# PF3D7_1333700 (Histone H3-like centromeric protein CSE4) in Plasmodium falciparum [Q8IDZ1]

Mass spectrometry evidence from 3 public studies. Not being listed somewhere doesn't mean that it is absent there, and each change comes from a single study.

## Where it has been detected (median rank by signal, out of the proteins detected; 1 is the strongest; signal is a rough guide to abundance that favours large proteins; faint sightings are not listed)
• gametocytes | rank 1700 of 4300 (1 study)
• cultured cells | rank 1700 of 3800 (2 studies)
• asexual blood stage (Plasmodium falciparum with Homo sapiens) | rank 2100 of 5900 (1 study)